== Saccharomyces cerevisiae TBF1 Protein TBF1 ==

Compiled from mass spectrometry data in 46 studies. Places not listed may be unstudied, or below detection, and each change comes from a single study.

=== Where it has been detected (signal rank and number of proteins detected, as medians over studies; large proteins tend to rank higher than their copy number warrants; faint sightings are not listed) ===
cultured cells	rank 1900 of 3700 (43 studies, middle half 1700 to 2200)

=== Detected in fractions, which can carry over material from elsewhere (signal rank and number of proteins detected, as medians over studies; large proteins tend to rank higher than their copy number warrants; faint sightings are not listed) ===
cultured cells, chromatin	rank 1100 of 4300 (2 studies, 1000 to 1100)

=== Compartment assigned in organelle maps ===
nucleus	yeast cells

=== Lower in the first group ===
Zeocin vs untreated, in wild-type cells [chromatin fraction of alpha-factor G1-arrested Saccharomyces cerevisiae cells]: 1.7-fold (n=3)

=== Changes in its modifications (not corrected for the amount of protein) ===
S3 phosphorylation (Q02457): nitrogen starvation vs exponential growth, wild type [Saccharomyces cerevisiae wild-type cells grown in synthetic dextrose complete medium]: 1.7-fold lower (n=6)
T353 phosphorylation (Q02457): 8 days of starvation vs exponential growth, both untreated [Saccharomyces cerevisiae cells grown in SD medium]: quantified only in day 8 untreated (n=3)
T353 phosphorylation (Q02457): nitrogen starvation vs exponential growth, wild type [Saccharomyces cerevisiae wild-type cells grown in synthetic dextrose complete medium]: 1.9-fold higher (n=6)